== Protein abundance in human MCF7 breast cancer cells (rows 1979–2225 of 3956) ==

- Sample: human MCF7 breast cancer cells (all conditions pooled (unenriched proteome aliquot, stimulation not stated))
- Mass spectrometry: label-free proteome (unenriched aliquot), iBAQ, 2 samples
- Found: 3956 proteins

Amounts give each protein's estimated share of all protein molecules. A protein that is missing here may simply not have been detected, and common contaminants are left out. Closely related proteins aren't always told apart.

{"gene name": "MRPL17", "accession": "Q9NRX2", "description": "Large ribosomal subunit protein bL17m", "amount (ppm)": 32}
{"gene name": "THOP1", "accession": "P52888", "description": "Thimet oligopeptidase", "amount (ppm)": 32}
{"gene name": "RAD21", "accession": "O60216", "description": "Double-strand-break repair protein rad21 homolog", "amount (ppm)": 32}
{"gene name": "BDH1", "accession": "Q02338", "description": "D-beta-hydroxybutyrate dehydrogenase, mitochondrial", "amount (ppm)": 32}
{"gene name": "SMARCA5", "accession": "O60264", "description": "SWI/SNF-related matrix-associated actin-dependent regulator of chromatin subfamily A member 5", "amount (ppm)": 32}
{"gene name": "MYLK", "accession": "Q15746", "description": "Myosin light chain kinase, smooth muscle", "amount (ppm)": 32}
{"gene name": "CPNE1", "accession": "Q99829", "description": "Copine-1", "amount (ppm)": 32}
{"gene name": "CDK9", "accession": "P50750", "description": "Cyclin-dependent kinase 9", "amount (ppm)": 32}
{"gene name": "ACYP1", "accession": "P07311", "description": "Acylphosphatase-1", "amount (ppm)": 32}
{"gene name": "MMAB", "accession": "Q96EY8", "description": "Corrinoid adenosyltransferase MMAB", "amount (ppm)": 32}
{"gene name": "SCAMP1", "accession": "O15126", "description": "Secretory carrier-associated membrane protein 1", "amount (ppm)": 32}
{"gene name": "PSMB10", "accession": "P40306", "description": "Proteasome subunit beta type-10", "amount (ppm)": 32}
{"gene name": "ITGAV", "accession": "P06756", "description": "Integrin alpha-V", "amount (ppm)": 32}
{"gene name": "TRA2A", "accession": "Q13595", "description": "Transformer-2 protein homolog alpha", "amount (ppm)": 32}
{"gene name": "TMEM126A", "accession": "Q9H061", "description": "Transmembrane protein 126A", "amount (ppm)": 32}
{"gene name": "NDUFA2", "accession": "O43678", "description": "NADH dehydrogenase [ubiquinone] 1 alpha subcomplex subunit 2", "amount (ppm)": 32}
{"gene name": "EML2", "accession": "O95834", "description": "Echinoderm microtubule-associated protein-like 2", "amount (ppm)": 32}
{"gene name": "HSDL2", "accession": "Q6YN16", "description": "Hydroxysteroid dehydrogenase-like protein 2", "amount (ppm)": 32}
{"gene name": "HSP90AB4P", "accession": "Q58FF6", "description": "Putative heat shock protein HSP 90-beta 4", "amount (ppm)": 32}
{"gene name": "NT5C3A", "accession": "Q9H0P0", "description": "Cytosolic 5'-nucleotidase 3A", "amount (ppm)": 32}
{"gene name": "SNU13", "accession": "P55769", "description": "NHP2-like protein 1", "amount (ppm)": 32}
{"gene name": "GMPPB", "accession": "Q9Y5P6", "description": "Mannose-1-phosphate guanylyltransferase catalytic subunit beta", "amount (ppm)": 32}
{"gene name": "CHORDC1", "accession": "Q9UHD1", "description": "Cysteine and histidine-rich domain-containing protein 1", "amount (ppm)": 32}
{"gene name": "CHLSN", "accession": "Q9BRJ6", "description": "Protein cholesin", "amount (ppm)": 32}
{"gene name": "MRPL39", "accession": "Q9NYK5", "description": "Large ribosomal subunit protein mL39", "amount (ppm)": 32}
{"gene name": "GCLM", "accession": "P48507", "description": "Glutamate--cysteine ligase regulatory subunit", "amount (ppm)": 32}
{"gene name": "IFI35", "accession": "P80217", "description": "Interferon-induced 35 kDa protein", "amount (ppm)": 31}
{"gene name": "EFL1", "accession": "Q7Z2Z2", "description": "Elongation factor-like GTPase 1", "amount (ppm)": 31}
{"gene name": "OGFOD1", "accession": "Q8N543", "description": "Prolyl 3-hydroxylase OGFOD1", "amount (ppm)": 31}
{"gene name": "OCIAD2", "accession": "Q56VL3", "description": "OCIA domain-containing protein 2", "amount (ppm)": 31}
{"gene name": "GABARAPL2", "accession": "P60520", "description": "Gamma-aminobutyric acid receptor-associated protein-like 2", "amount (ppm)": 31}
{"gene name": "GALC", "accession": "P54803", "description": "Galactocerebrosidase", "amount (ppm)": 31}
{"gene name": "WDR5", "accession": "P61964", "description": "WD repeat-containing protein 5", "amount (ppm)": 31}
{"gene name": "PPP1R12A", "accession": "O14974", "description": "Protein phosphatase 1 regulatory subunit 12A", "amount (ppm)": 31}
{"gene name": "WDR44", "accession": "Q5JSH3", "description": "WD repeat-containing protein 44", "amount (ppm)": 31}
{"gene name": "ASAH1", "accession": "Q13510", "description": "Acid ceramidase", "amount (ppm)": 31}
{"gene name": "NECAB1", "accession": "Q8N987", "description": "N-terminal EF-hand calcium-binding protein 1", "amount (ppm)": 31}
{"gene name": "CDKN2A", "accession": "P42771", "description": "Cyclin-dependent kinase inhibitor 2A", "amount (ppm)": 31}
{"gene name": "ELAC2", "accession": "Q9BQ52", "description": "Zinc phosphodiesterase ELAC protein 2", "amount (ppm)": 31}
{"gene name": "GNAI2", "accession": "P04899", "description": "Guanine nucleotide-binding protein G(i) subunit alpha-2", "amount (ppm)": 31}
{"gene name": "CLPX", "accession": "O76031", "description": "ATP-dependent clpX-like chaperone, mitochondrial", "amount (ppm)": 31}
{"gene name": "SHOC2", "accession": "Q9UQ13", "description": "Leucine-rich repeat protein SHOC-2", "amount (ppm)": 31}
{"gene name": "SLC44A2", "accession": "Q8IWA5", "description": "Choline transporter-like protein 2", "amount (ppm)": 31}
{"gene name": "NRDC", "accession": "O43847", "description": "Nardilysin", "amount (ppm)": 31}
{"gene name": "CLPTM1", "accession": "O96005", "description": "Putative lipid scramblase CLPTM1", "amount (ppm)": 31}
{"gene name": "THYN1", "accession": "Q9P016", "description": "Thymocyte nuclear protein 1", "amount (ppm)": 31}
{"gene name": "HLA-A", "accession": "P04439", "description": "HLA class I histocompatibility antigen, A alpha chain", "amount (ppm)": 31}
{"gene name": "TM9SF4", "accession": "Q92544", "description": "Transmembrane 9 superfamily member 4", "amount (ppm)": 31}
{"gene name": "PAK4", "accession": "O96013", "description": "Serine/threonine-protein kinase PAK 4", "amount (ppm)": 30}
{"gene name": "TMA16", "accession": "Q96EY4", "description": "Translation machinery-associated protein 16", "amount (ppm)": 30}
{"gene name": "SCCPDH", "accession": "Q8NBX0", "description": "Saccharopine dehydrogenase-like oxidoreductase", "amount (ppm)": 30}
{"gene name": "CAP2", "accession": "P40123", "description": "Adenylyl cyclase-associated protein 2", "amount (ppm)": 30}
{"gene name": "MRPL44", "accession": "Q9H9J2", "description": "Large ribosomal subunit protein mL44", "amount (ppm)": 30}
{"gene name": "DHRS2", "accession": "Q13268", "description": "Dehydrogenase/reductase SDR family member 2, mitochondrial", "amount (ppm)": 30}
{"gene name": "PPP1CC", "accession": "P36873", "description": "Serine/threonine-protein phosphatase PP1-gamma catalytic subunit", "amount (ppm)": 30}
{"gene name": "CPPED1", "accession": "Q9BRF8", "description": "Serine/threonine-protein phosphatase CPPED1", "amount (ppm)": 30}
{"gene name": "CHERP", "accession": "Q8IWX8", "description": "Calcium homeostasis endoplasmic reticulum protein", "amount (ppm)": 30}
{"gene name": "B4GALT1", "accession": "P15291", "description": "Beta-1,4-galactosyltransferase 1", "amount (ppm)": 30}
{"gene name": "YY1", "accession": "P25490", "description": "Transcriptional repressor protein YY1", "amount (ppm)": 30}
{"gene name": "CKAP5", "accession": "Q14008", "description": "Cytoskeleton-associated protein 5", "amount (ppm)": 30}
{"gene name": "CSTF2T", "accession": "Q9H0L4", "description": "Cleavage stimulation factor subunit 2 tau variant", "amount (ppm)": 30}
{"gene name": "TUBA1A", "accession": "Q71U36", "description": "Tubulin alpha-1A chain", "amount (ppm)": 30}
{"gene name": "ERLIN1", "accession": "O75477", "description": "Erlin-1", "amount (ppm)": 30}
{"gene name": "NAF1", "accession": "Q96HR8", "description": "H/ACA ribonucleoprotein complex non-core subunit NAF1", "amount (ppm)": 30}
{"gene name": "EMC3", "accession": "Q9P0I2", "description": "ER membrane protein complex subunit 3", "amount (ppm)": 30}
{"gene name": "LGALS1", "accession": "P09382", "description": "Galectin-1", "amount (ppm)": 30}
{"gene name": "RHPN2/RHPN2P1", "accession": "Q8IUC4", "description": "Rhophilin-2", "amount (ppm)": 30}
{"gene name": "REEP6", "accession": "Q96HR9", "description": "Receptor expression-enhancing protein 6", "amount (ppm)": 30}
{"gene name": "MBD3", "accession": "O95983", "description": "Methyl-CpG-binding domain protein 3", "amount (ppm)": 30}
{"gene name": "SAMHD1", "accession": "Q9Y3Z3", "description": "Deoxynucleoside triphosphate triphosphohydrolase SAMHD1", "amount (ppm)": 29}
{"gene name": "CPT2", "accession": "P23786", "description": "Carnitine O-palmitoyltransferase 2, mitochondrial", "amount (ppm)": 29}
{"gene name": "ACADSB", "accession": "P45954", "description": "Short/branched chain specific acyl-CoA dehydrogenase, mitochondrial", "amount (ppm)": 29}
{"gene name": "PLEKHF1", "accession": "Q96S99", "description": "Pleckstrin homology domain-containing family F member 1", "amount (ppm)": 29}
{"gene name": "UBLCP1", "accession": "Q8WVY7", "description": "Ubiquitin-like domain-containing CTD phosphatase 1", "amount (ppm)": 29}
{"gene name": "NTPCR", "accession": "Q9BSD7", "description": "Cancer-related nucleoside-triphosphatase", "amount (ppm)": 29}
{"gene name": "LANCL2", "accession": "Q9NS86", "description": "LanC-like protein 2", "amount (ppm)": 29}
{"gene name": "PRCP", "accession": "P42785", "description": "Lysosomal Pro-X carboxypeptidase", "amount (ppm)": 29}
{"gene name": "ZFPL1", "accession": "O95159", "description": "Zinc finger protein-like 1", "amount (ppm)": 29}
{"gene name": "PDCL3", "accession": "Q9H2J4", "description": "Phosducin-like protein 3", "amount (ppm)": 29}
{"gene name": "HTATSF1", "accession": "O43719", "description": "17S U2 SnRNP complex component HTATSF1", "amount (ppm)": 29}
{"gene name": "ACADM", "accession": "P11310", "description": "Medium-chain specific acyl-CoA dehydrogenase, mitochondrial", "amount (ppm)": 29}
{"gene name": "POLD1", "accession": "P28340", "description": "DNA polymerase delta catalytic subunit", "amount (ppm)": 29}
{"gene name": "CDK11B", "accession": "P21127", "description": "Cyclin-dependent kinase 11B", "amount (ppm)": 29}
{"gene name": "CLPTM1L", "accession": "Q96KA5", "description": "Lipid scramblase CLPTM1L", "amount (ppm)": 29}
{"gene name": "RRBP1", "accession": "Q9P2E9", "description": "Ribosome-binding protein 1", "amount (ppm)": 29}
{"gene name": "SMU1", "accession": "Q2TAY7", "description": "WD40 repeat-containing protein SMU1", "amount (ppm)": 29}
{"gene name": "GPHN", "accession": "Q9NQX3", "description": "Gephyrin", "amount (ppm)": 29}
{"gene name": "QNG1", "accession": "Q5T6V5", "description": "Queuosine 5'-phosphate N-glycosylase/hydrolase", "amount (ppm)": 29}
{"gene name": "GRK2", "accession": "P25098", "description": "Beta-adrenergic receptor kinase 1", "amount (ppm)": 29}
{"gene name": "SSU72", "accession": "Q9NP77", "description": "RNA polymerase II subunit A C-terminal domain phosphatase SSU72", "amount (ppm)": 29}
{"gene name": "UBQLN2", "accession": "Q9UHD9", "description": "Ubiquilin-2", "amount (ppm)": 29}
{"gene name": "EBP", "accession": "Q15125", "description": "3-beta-hydroxysteroid-Delta(8),Delta(7)-isomerase", "amount (ppm)": 29}
{"gene name": "PELO", "accession": "Q9BRX2", "description": "Protein pelota homolog", "amount (ppm)": 29}
{"gene name": "RAD50", "accession": "Q92878", "description": "DNA repair protein RAD50", "amount (ppm)": 29}
{"gene name": "ABCF2", "accession": "Q9UG63", "description": "ATP-binding cassette sub-family F member 2", "amount (ppm)": 29}
{"gene name": "SLC67A1", "accession": "Q96BI1", "description": "Solute carrier family 67 member A1", "amount (ppm)": 29}
{"gene name": "MCU", "accession": "Q8NE86", "description": "Calcium uniporter protein, mitochondrial", "amount (ppm)": 29}
{"gene name": "ACTR1B", "accession": "P42025", "description": "Beta-centractin", "amount (ppm)": 29}
{"gene name": "CDK4", "accession": "P11802", "description": "Cyclin-dependent kinase 4", "amount (ppm)": 28}
{"gene name": "ANXA11", "accession": "P50995", "description": "Annexin A11", "amount (ppm)": 28}
{"gene name": "CBX1", "accession": "P83916", "description": "Chromobox protein homolog 1", "amount (ppm)": 28}
{"gene name": "MRPL4", "accession": "Q9BYD3", "description": "Large ribosomal subunit protein uL4m", "amount (ppm)": 28}
{"gene name": "CIAO1", "accession": "O76071", "description": "Probable cytosolic iron-sulfur protein assembly protein CIAO1", "amount (ppm)": 28}
{"gene name": "ATP6AP1", "accession": "Q15904", "description": "V-type proton ATPase subunit S1", "amount (ppm)": 28}
{"gene name": "ERGIC2", "accession": "Q96RQ1", "description": "Endoplasmic reticulum-Golgi intermediate compartment protein 2", "amount (ppm)": 28}
{"gene name": "TMEM214", "accession": "Q6NUQ4", "description": "Transmembrane protein 214", "amount (ppm)": 28}
{"gene name": "SNAP29", "accession": "O95721", "description": "Synaptosomal-associated protein 29", "amount (ppm)": 28}
{"gene name": "U2SURP", "accession": "O15042", "description": "U2 snRNP-associated SURP motif-containing protein", "amount (ppm)": 28}
{"gene name": "IGFBP5", "accession": "P24593", "description": "Insulin-like growth factor-binding protein 5", "amount (ppm)": 28}
{"gene name": "SDF2L1", "accession": "Q9HCN8", "description": "Stromal cell-derived factor 2-like protein 1", "amount (ppm)": 28}
{"gene name": "CUL4B", "accession": "Q13620", "description": "Cullin-4B", "amount (ppm)": 28}
{"gene name": "CERS5", "accession": "Q8N5B7", "description": "Ceramide synthase 5", "amount (ppm)": 28}
{"gene name": "SETD7", "accession": "Q8WTS6", "description": "Histone-lysine N-methyltransferase SETD7", "amount (ppm)": 28}
{"gene name": "GEMIN5", "accession": "Q8TEQ6", "description": "Gem-associated protein 5", "amount (ppm)": 28}
{"gene name": "RBM17", "accession": "Q96I25", "description": "Splicing factor 45", "amount (ppm)": 28}
{"gene name": "CC2D1A", "accession": "Q6P1N0", "description": "Coiled-coil and C2 domain-containing protein 1A", "amount (ppm)": 28}
{"gene name": "GALNT2", "accession": "Q10471", "description": "Polypeptide N-acetylgalactosaminyltransferase 2", "amount (ppm)": 28}
{"gene name": "OSBPL9", "accession": "Q96SU4", "description": "Oxysterol-binding protein-related protein 9", "amount (ppm)": 28}
{"gene name": "SMYD3", "accession": "Q9H7B4", "description": "Histone-lysine N-methyltransferase SMYD3", "amount (ppm)": 28}
{"gene name": "FAM98A", "accession": "Q8NCA5", "description": "Protein FAM98A", "amount (ppm)": 28}
{"gene name": "PRKCI", "accession": "P41743", "description": "Protein kinase C iota type", "amount (ppm)": 28}
{"gene name": "ACSL3", "accession": "O95573", "description": "Fatty acid CoA ligase Acsl3", "amount (ppm)": 28}
{"gene name": "COQ9", "accession": "O75208", "description": "Ubiquinone biosynthesis protein COQ9, mitochondrial", "amount (ppm)": 28}
{"gene name": "AAMP", "accession": "Q13685", "description": "Angio-associated migratory cell protein", "amount (ppm)": 28}
{"gene name": "AP2A2", "accession": "O94973", "description": "AP-2 complex subunit alpha-2", "amount (ppm)": 28}
{"gene name": "TARS2", "accession": "Q9BW92", "description": "Threonine--tRNA ligase, mitochondrial", "amount (ppm)": 28}
{"gene name": "PDLIM5", "accession": "Q96HC4", "description": "PDZ and LIM domain protein 5", "amount (ppm)": 28}
{"gene name": "DNAJA3", "accession": "Q96EY1", "description": "DnaJ homolog subfamily A member 3, mitochondrial", "amount (ppm)": 28}
{"gene name": "PCNP", "accession": "Q8WW12", "description": "PEST proteolytic signal-containing nuclear protein", "amount (ppm)": 28}
{"gene name": "NAA25", "accession": "Q14CX7", "description": "N-alpha-acetyltransferase 25, NatB auxiliary subunit", "amount (ppm)": 28}
{"gene name": "TIGD1", "accession": "Q96MW7", "description": "Tigger transposable element-derived protein 1", "amount (ppm)": 28}
{"gene name": "PACSIN3", "accession": "Q9UKS6", "description": "Protein kinase C and casein kinase substrate in neurons protein 3", "amount (ppm)": 28}
{"gene name": "UBTF", "accession": "P17480", "description": "Nucleolar transcription factor 1", "amount (ppm)": 28}
{"gene name": "CNOT9", "accession": "Q92600", "description": "CCR4-NOT transcription complex subunit 9", "amount (ppm)": 28}
{"gene name": "MSH6", "accession": "P52701", "description": "DNA mismatch repair protein Msh6", "amount (ppm)": 28}
{"gene name": "TOM1L2", "accession": "Q6ZVM7", "description": "TOM1-like protein 2", "amount (ppm)": 28}
{"gene name": "LRRFIP1", "accession": "Q32MZ4", "description": "Leucine-rich repeat flightless-interacting protein 1", "amount (ppm)": 27}
{"gene name": "F11R", "accession": "Q9Y624", "description": "Junctional adhesion molecule A", "amount (ppm)": 27}
{"gene name": "SEL1L", "accession": "Q9UBV2", "description": "Protein sel-1 homolog 1", "amount (ppm)": 27}
{"gene name": "PEX14", "accession": "O75381", "description": "Peroxisomal membrane protein PEX14", "amount (ppm)": 27}
{"gene name": "MTHFD1L", "accession": "Q6UB35", "description": "Monofunctional C1-tetrahydrofolate synthase, mitochondrial", "amount (ppm)": 27}
{"gene name": "POLDIP2", "accession": "Q9Y2S7", "description": "Polymerase delta-interacting protein 2", "amount (ppm)": 27}
{"gene name": "SCYL1", "accession": "Q96KG9", "description": "N-terminal kinase-like protein", "amount (ppm)": 27}
{"gene name": "CWF19L1", "accession": "Q69YN2", "description": "CWF19-like protein 1", "amount (ppm)": 27}
{"gene name": "PIH1D1", "accession": "Q9NWS0", "description": "PIH1 domain-containing protein 1", "amount (ppm)": 27}
{"gene name": "PLA2G4B/JMJD7", "accession": "P0C869", "description": "Cytosolic phospholipase A2 beta", "amount (ppm)": 27}
{"gene name": "TIMM9", "accession": "Q9Y5J7", "description": "Mitochondrial import inner membrane translocase subunit Tim9", "amount (ppm)": 27}
{"gene name": "TIPRL", "accession": "O75663", "description": "TIP41-like protein", "amount (ppm)": 27}
{"gene name": "LAD1", "accession": "O00515", "description": "Ladinin-1", "amount (ppm)": 27}
{"gene name": "TBCC", "accession": "Q15814", "description": "Tubulin-specific chaperone C", "amount (ppm)": 27}
{"gene name": "GRWD1", "accession": "Q9BQ67", "description": "Glutamate-rich WD repeat-containing protein 1", "amount (ppm)": 27}
{"gene name": "NCLN", "accession": "Q969V3", "description": "BOS complex subunit NCLN", "amount (ppm)": 27}
{"gene name": "STX8", "accession": "Q9UNK0", "description": "Syntaxin-8", "amount (ppm)": 27}
{"gene name": "NUP210", "accession": "Q8TEM1", "description": "Nuclear pore membrane glycoprotein 210", "amount (ppm)": 27}
{"gene name": "HPDL", "accession": "Q96IR7", "description": "4-hydroxyphenylpyruvate dioxygenase-like protein", "amount (ppm)": 27}
{"gene name": "GAN", "accession": "Q9H2C0", "description": "Gigaxonin", "amount (ppm)": 27}
{"gene name": "CSTF2", "accession": "P33240", "description": "Cleavage stimulation factor subunit 2", "amount (ppm)": 27}
{"gene name": "PLOD2", "accession": "O00469", "description": "Procollagen-lysine,2-oxoglutarate 5-dioxygenase 2", "amount (ppm)": 27}
{"gene name": "FUCA2", "accession": "Q9BTY2", "description": "Plasma alpha-L-fucosidase", "amount (ppm)": 27}
{"gene name": "THOC1", "accession": "Q96FV9", "description": "THO complex subunit 1", "amount (ppm)": 27}
{"gene name": "SRRM1", "accession": "Q8IYB3", "description": "Serine/arginine repetitive matrix protein 1", "amount (ppm)": 27}
{"gene name": "XPO7", "accession": "Q9UIA9", "description": "Exportin-7", "amount (ppm)": 27}
{"gene name": "PPAT", "accession": "Q06203", "description": "Amidophosphoribosyltransferase", "amount (ppm)": 27}
{"gene name": "DDI2", "accession": "Q5TDH0", "description": "Protein DDI1 homolog 2", "amount (ppm)": 27}
{"gene name": "RELA", "accession": "Q04206", "description": "Transcription factor p65", "amount (ppm)": 26}
{"gene name": "GPX4", "accession": "P36969", "description": "Phospholipid hydroperoxide glutathione peroxidase GPX4", "amount (ppm)": 26}
{"gene name": "ACSL1", "accession": "P33121", "description": "Long-chain-fatty-acid--CoA ligase 1", "amount (ppm)": 26}
{"gene name": "RAB25", "accession": "P57735", "description": "Ras-related protein Rab-25", "amount (ppm)": 26}
{"gene name": "SCRIB", "accession": "Q14160", "description": "Protein scribble homolog", "amount (ppm)": 26}
{"gene name": "PTBP3", "accession": "O95758", "description": "Polypyrimidine tract-binding protein 3", "amount (ppm)": 26}
{"gene name": "ACOT1/ACOT2", "accession": "Q86TX2", "description": "Acyl-coenzyme A thioesterase 1", "amount (ppm)": 26}
{"gene name": "VPS33B", "accession": "Q9H267", "description": "Vacuolar protein sorting-associated protein 33B", "amount (ppm)": 26}
{"gene name": "CASP7", "accession": "P55210", "description": "Caspase-7", "amount (ppm)": 26}
{"gene name": "NCKAP1", "accession": "Q9Y2A7", "description": "Nck-associated protein 1", "amount (ppm)": 26}
{"gene name": "STAT6", "accession": "P42226", "description": "Signal transducer and activator of transcription 6", "amount (ppm)": 26}
{"gene name": "EEFSEC", "accession": "P57772", "description": "Selenocysteine-specific elongation factor", "amount (ppm)": 26}
{"gene name": "NUP93", "accession": "Q8N1F7", "description": "Nuclear pore complex protein Nup93", "amount (ppm)": 26}
{"gene name": "RAP1GDS1", "accession": "P52306", "description": "Rap1 GTPase-GDP dissociation stimulator 1", "amount (ppm)": 26}
{"gene name": "NUP54", "accession": "Q7Z3B4", "description": "Nucleoporin p54", "amount (ppm)": 26}
{"gene name": "PLAA", "accession": "Q9Y263", "description": "Phospholipase A-2-activating protein", "amount (ppm)": 26}
{"gene name": "PARN", "accession": "O95453", "description": "Poly(A)-specific ribonuclease PARN", "amount (ppm)": 26}
{"gene name": "TUBB2A/TUBB2B", "accession": "Q13885", "description": "Tubulin beta-2A chain", "amount (ppm)": 26}
{"gene name": "MICU1", "accession": "Q9BPX6", "description": "Calcium uptake protein 1, mitochondrial", "amount (ppm)": 26}
{"gene name": "SNX4", "accession": "O95219", "description": "Sorting nexin-4", "amount (ppm)": 26}
{"gene name": "IGSF1", "accession": "Q8N6C5", "description": "Immunoglobulin superfamily member 1", "amount (ppm)": 26}
{"gene name": "MMUT", "accession": "P22033", "description": "Methylmalonyl-CoA mutase, mitochondrial", "amount (ppm)": 26}
{"gene name": "TIA1", "accession": "P31483", "description": "Cytotoxic granule associated RNA binding protein TIA1", "amount (ppm)": 26}
{"gene name": "GBE1", "accession": "Q04446", "description": "1,4-alpha-glucan-branching enzyme", "amount (ppm)": 26}
{"gene name": "NAGLU", "accession": "P54802", "description": "Alpha-N-acetylglucosaminidase", "amount (ppm)": 26}
{"gene name": "TBCE", "accession": "Q15813", "description": "Tubulin-specific chaperone E", "amount (ppm)": 26}
{"gene name": "NELFB", "accession": "Q8WX92", "description": "Negative elongation factor B", "amount (ppm)": 26}
{"gene name": "ELMOD2", "accession": "Q8IZ81", "description": "ELMO domain-containing protein 2", "amount (ppm)": 26}
{"gene name": "STX16", "accession": "O14662", "description": "Syntaxin-16", "amount (ppm)": 26}
{"gene name": "YES1/FYN", "accession": "P07947", "description": "Tyrosine-protein kinase Yes", "amount (ppm)": 26}
{"gene name": "ALG13", "accession": "Q9NP73", "description": "UDP-N-acetylglucosamine transferase subunit ALG13", "amount (ppm)": 25}
{"gene name": "PPP1R3D", "accession": "O95685", "description": "Protein phosphatase 1 regulatory subunit 3D", "amount (ppm)": 25}
{"gene name": "TPP1", "accession": "O14773", "description": "Tripeptidyl-peptidase 1", "amount (ppm)": 25}
{"gene name": "IGF1R", "accession": "P08069", "description": "Insulin-like growth factor 1 receptor", "amount (ppm)": 25}
{"gene name": "CKB", "accession": "P12277", "description": "Creatine kinase B-type", "amount (ppm)": 25}
{"gene name": "PSAP", "accession": "P07602", "description": "Prosaposin", "amount (ppm)": 25}
{"gene name": "ACBD5", "accession": "Q5T8D3", "description": "Acyl-CoA-binding domain-containing protein 5", "amount (ppm)": 25}
{"gene name": "MPP7", "accession": "Q5T2T1", "description": "MAGUK p55 subfamily member 7", "amount (ppm)": 25}
{"gene name": "WBP11", "accession": "Q9Y2W2", "description": "WW domain-binding protein 11", "amount (ppm)": 25}
{"gene name": "FKBPL", "accession": "Q9UIM3", "description": "FK506-binding protein-like", "amount (ppm)": 25}
{"gene name": "AVL9", "accession": "Q8NBF6", "description": "Late secretory pathway protein AVL9 homolog", "amount (ppm)": 25}
{"gene name": "ZMAT2", "accession": "Q96NC0", "description": "Zinc finger matrin-type protein 2", "amount (ppm)": 25}
{"gene name": "TOMM20", "accession": "Q15388", "description": "Mitochondrial import receptor subunit TOM20 homolog", "amount (ppm)": 25}
{"gene name": "CAPN2", "accession": "P17655", "description": "Calpain-2 catalytic subunit", "amount (ppm)": 25}
{"gene name": "QRICH1", "accession": "Q2TAL8", "description": "Transcriptional regulator QRICH1", "amount (ppm)": 25}
{"gene name": "SDHAF2", "accession": "Q9NX18", "description": "Succinate dehydrogenase assembly factor 2, mitochondrial", "amount (ppm)": 25}
{"gene name": "RAB5B", "accession": "P61020", "description": "Ras-related protein Rab-5B", "amount (ppm)": 25}
{"gene name": "FAM3C", "accession": "Q92520", "description": "Protein FAM3C", "amount (ppm)": 25}
{"gene name": "CHID1", "accession": "Q9BWS9", "description": "Chitinase domain-containing protein 1", "amount (ppm)": 25}
{"gene name": "COG6", "accession": "Q9Y2V7", "description": "Conserved oligomeric Golgi complex subunit 6", "amount (ppm)": 25}
{"gene name": "MTREX", "accession": "P42285", "description": "Exosome RNA helicase MTR4", "amount (ppm)": 25}
{"gene name": "NUDT19", "accession": "A8MXV4", "description": "Acyl-coenzyme A diphosphatase NUDT19", "amount (ppm)": 25}
{"gene name": "RABAC1", "accession": "Q9UI14", "description": "Prenylated Rab acceptor protein 1", "amount (ppm)": 25}
{"gene name": "CPSF3", "accession": "Q9UKF6", "description": "Cleavage and polyadenylation specificity factor subunit 3", "amount (ppm)": 25}
{"gene name": "ATL2", "accession": "Q8NHH9", "description": "Atlastin-2", "amount (ppm)": 24}
{"gene name": "RABGGTA", "accession": "Q92696", "description": "Geranylgeranyl transferase type-2 subunit alpha", "amount (ppm)": 24}
{"gene name": "ADAR", "accession": "P55265", "description": "Double-stranded RNA-specific adenosine deaminase", "amount (ppm)": 24}
{"gene name": "KIAA2012", "accession": "Q0VF49", "description": "Uncharacterized protein KIAA2012", "amount (ppm)": 24}
{"gene name": "POMP", "accession": "Q9Y244", "description": "Proteasome maturation protein", "amount (ppm)": 24}
{"gene name": "YTHDF1", "accession": "Q9BYJ9", "description": "YTH domain-containing family protein 1", "amount (ppm)": 24}
{"gene name": "EPS15", "accession": "P42566", "description": "Epidermal growth factor receptor substrate 15", "amount (ppm)": 24}
{"gene name": "SCARB2", "accession": "Q14108", "description": "Lysosome membrane protein 2", "amount (ppm)": 24}
{"gene name": "AP1M1", "accession": "Q9BXS5", "description": "AP-1 complex subunit mu-1", "amount (ppm)": 24}
{"gene name": "CROCC", "accession": "Q5TZA2", "description": "Rootletin", "amount (ppm)": 24}
{"gene name": "PPP4R2", "accession": "Q9NY27", "description": "Serine/threonine-protein phosphatase 4 regulatory subunit 2", "amount (ppm)": 24}
{"gene name": "DCTN4", "accession": "Q9UJW0", "description": "Dynactin subunit 4", "amount (ppm)": 24}
{"gene name": "MRPL37", "accession": "Q9BZE1", "description": "Large ribosomal subunit protein mL37", "amount (ppm)": 24}
{"gene name": "TMEM70", "accession": "Q9BUB7", "description": "Transmembrane protein 70, mitochondrial", "amount (ppm)": 24}
{"gene name": "PLD3", "accession": "Q8IV08", "description": "5'-3' exonuclease PLD3", "amount (ppm)": 24}
{"gene name": "EXOSC4", "accession": "Q9NPD3", "description": "Exosome complex component RRP41", "amount (ppm)": 24}
{"gene name": "ERAP1", "accession": "Q9NZ08", "description": "Endoplasmic reticulum aminopeptidase 1", "amount (ppm)": 24}
{"gene name": "NDRG3", "accession": "Q9UGV2", "description": "Protein NDRG3", "amount (ppm)": 24}
{"gene name": "HDAC1", "accession": "Q13547", "description": "Histone deacetylase 1", "amount (ppm)": 24}
{"gene name": "AGTRAP", "accession": "Q6RW13", "description": "Type-1 angiotensin II receptor-associated protein", "amount (ppm)": 24}
{"gene name": "AASDHPPT", "accession": "Q9NRN7", "description": "L-aminoadipate-semialdehyde dehydrogenase-phosphopantetheinyl transferase", "amount (ppm)": 24}
{"gene name": "TAF9B/TAF9", "accession": "Q9HBM6", "description": "Transcription initiation factor TFIID subunit 9B", "amount (ppm)": 24}
{"gene name": "SMARCB1", "accession": "Q12824", "description": "SWI/SNF-related matrix-associated actin-dependent regulator of chromatin subfamily B member 1", "amount (ppm)": 24}
{"gene name": "ECPAS", "accession": "Q5VYK3", "description": "Proteasome adapter and scaffold protein ECM29", "amount (ppm)": 24}
{"gene name": "DYNLT1", "accession": "P63172", "description": "Dynein light chain Tctex-type 1", "amount (ppm)": 24}
{"gene name": "MRPL21", "accession": "Q7Z2W9", "description": "Large ribosomal subunit protein bL21m", "amount (ppm)": 24}
{"gene name": "PYM1", "accession": "Q9BRP8", "description": "Partner of Y14 and mago", "amount (ppm)": 24}
{"gene name": "G3BP2", "accession": "Q9UN86", "description": "Ras GTPase-activating protein-binding protein 2", "amount (ppm)": 24}
{"gene name": "CCDC124", "accession": "Q96CT7", "description": "Coiled-coil domain-containing protein 124", "amount (ppm)": 24}